Title: UGT3A2 – UDP-glucuronosyltransferase 3A2 in Homo sapiens

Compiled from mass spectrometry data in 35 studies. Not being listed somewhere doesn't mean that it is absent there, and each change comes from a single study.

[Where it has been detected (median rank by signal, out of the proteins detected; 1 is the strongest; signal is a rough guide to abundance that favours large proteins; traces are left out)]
Ewing sarcoma cells	no. 170 of 7300 (1 study)
A673 cells	no. 350 of 6300 (1 study)
Ewing sarcoma xenograft tumors (Homo sapiens with Mus musculus)	no. 610 of 5600 (1 study)
anterior lens capsule	no. 1300 of 5500 (1 study)
pancreatic cancer cells	no. 1500 of 4000 (1 study)
induced hepatocytes	no. 2100 of 5900 (1 study)
testis	no. 1300 of 2000 (1 study)
HL-60 cells	no. 2400 of 5900 (1 study)
SEM cells	no. 3000 of 8100 (1 study)
THP-1 cells	no. 3200 of 6100 (4 studies, 2800 to 4300)
induced pluripotent stem cells	no. 3700 of 7700 (7 studies, 2400 to 5200)
pluripotent stem cells	no. 3500 of 5600 (1 study)
embryoid bodies	no. 4800 of 9500 (1 study)
hESC-derived organoids	no. 4200 of 7200 (1 study)
iPSC-derived endothelial cells	no. 4300 of 6700 (1 study)
iPSC-derived cardiomyocytes	no. 6200 of 11000 (1 study)

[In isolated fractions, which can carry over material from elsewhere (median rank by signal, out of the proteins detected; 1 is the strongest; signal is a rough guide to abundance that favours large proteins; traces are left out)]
Ewing sarcoma xenograft tumors, plasma membrane (Homo sapiens with Mus musculus)	no. 370 of 1800 (1 study)
RS4;11 cells, cell surface	no. 770 of 2600 (1 study)

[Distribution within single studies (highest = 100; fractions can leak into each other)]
RS4;11 cells cell surface 100, SEM cells cell surface 85, TOM-1 cells cell surface 65, BEL-1 cells cell surface 32, down to BV-173 cells cell surface 16
SEM cells 100, TMD5 cells 95, 697 cells 73, COG-LL-394h cells 57, down to COG-LL-355h cells 9

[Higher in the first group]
14 days on 2D polystyrene vs day 0 [CD34-positive hematopoietic stem cells from mobilized peripheral blood of healthy donors, expanded in vitro]: quantified only in 2D polystyrene (n=4)
HNF4A DNA-binding domain deletion vs wild type, at day 9 [hepatic progenitor cells (day 9 of differentiation) derived from human embryonic stem cells]: 18x (n=4)
HNF4A SUMO consensus motif mutant (K365R, D367A) vs wild type, at day 9 [hepatic progenitor cells (day 9 of differentiation) derived from human embryonic stem cells]: 8x (n=4)
induced hepatocytes vs iPSCs, both control [induced hepatocytes differentiated from human iPSCs in culture vs human induced pluripotent stem cells]: 2.1x (n=5)
day 1 vs day 0 of neuronal differentiation [H9 human embryonic stem cells differentiating into induced neurons by NGN2 induction]: 1.7x (n=2)
day 2 vs day 0 of neuronal differentiation [H9 human embryonic stem cells differentiating into induced neurons by NGN2 induction]: 2x (n=2)
iPSC 201B7 vs parental dermal fibroblasts [human induced pluripotent stem cells 201B7 vs human dermal fibroblasts HDF1388 in culture]: quantified only in iPSC (n=3)
day 4 of differentiation vs day 0 iPSCs [human Ff-I01 iPSCs differentiated into hepatocyte-like cells in 2D culture]: 1.8x (n=2)
day 7 of differentiation vs day 0 iPSCs [human Ff-I01 iPSCs differentiated into hepatocyte-like cells in 2D culture]: 1.8x (n=3)
day 9 of differentiation vs day 0 iPSCs [human Ff-I01 iPSCs differentiated into hepatocyte-like cells in 2D culture]: 3.1x (n=3)
day 11 of differentiation vs day 0 iPSCs [human Ff-I01 iPSCs differentiated into hepatocyte-like cells in 2D culture]: 2.9x (n=3); this study has 2 more such comparisons
CTCF degradation by IAA (48 h) vs untreated [human SEM B-cell acute lymphoblastic leukemia cells carrying an auxin-inducible degron on CTCF]: 1.6x (n=3)
differentiated vs undifferentiated, wild type [human SH-SY5Y neuroblastoma cells]: quantified only in Diff WT (n=3)
EZH2 inhibitor vs DMSO [human SU-DHL-6 diffuse large B cell lymphoma cells]: 3.3x (n=4)
DOT1L inhibitor plus EZH2 inhibitor vs DMSO [human SU-DHL-6 diffuse large B cell lymphoma cells]: 3.8x (n=4)
2% DMSO vs N2B27 medium without DMSO [human naive pluripotent stem cells differentiated in 2D culture toward trophectoderm]: 2.1x

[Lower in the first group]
quiescent (G0) vs cycling (G1) [human acute myeloid leukemia cells sorted by cell-cycle state]: 1.8x (n=3)
cortical organoids (IDMA medium) vs undifferentiated iPSCs [10-week cortical organoids differentiated from human induced pluripotent stem cells vs human induced pluripotent stem cells (UCLiOO017-A-1 line)]: quantified only in iPSC (n=3)
embryoid body differentiation vs undifferentiated stem cells [embryoid bodies differentiated from human H9 embryonic stem cells vs human H9 embryonic stem cells]: 1.3x (n=3)
day 4 vs day 0 of neuronal differentiation [H9 human embryonic stem cells differentiating into induced neurons by NGN2 induction]: 1.9x (n=2)
day 6 vs day 0 of neuronal differentiation [H9 human embryonic stem cells differentiating into induced neurons by NGN2 induction]: 4.9x (n=2)
day 8 vs day 0 of neuronal differentiation [H9 human embryonic stem cells differentiating into induced neurons by NGN2 induction]: 8.7x (n=2)
day 10 vs day 0 of neuronal differentiation [H9 human embryonic stem cells differentiating into induced neurons by NGN2 induction]: 10x (n=2)
day 12 vs day 0 of neuronal differentiation [H9 human embryonic stem cells differentiating into induced neurons by NGN2 induction]: 11x (n=2)
day 7 of neuronal induction vs undifferentiated iPSCs [human iPSC-derived cells carrying doxycycline-inducible NGN2, cultured feeder-free]: quantified only in iPSC (n=3)
day 14 of neuronal induction vs undifferentiated iPSCs [human iPSC-derived cells carrying doxycycline-inducible NGN2, cultured feeder-free]: quantified only in iPSC (n=3)
day 3 of neuronal differentiation vs undifferentiated iPSCs [human KOLF2.1J iPSCs differentiated into neurons in culture]: quantified only in day 0 (n=5)
4 days vs 0 min of differentiation [human pluripotent stem cells differentiating into cerebral organoids]: 1.4x (n=4)
8 days vs 0 min of differentiation [human pluripotent stem cells differentiating into cerebral organoids]: 1.5x (n=4)

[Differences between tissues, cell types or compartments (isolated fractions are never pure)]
HUVECs vs iPSCs [Homo sapiens]: quantified only in iPSC (n=3)
RS4;11 B-ALL cells vs EBV B lymphoblastoid cells [Homo sapiens cell surface]: quantified only in RS4;11 (n=3)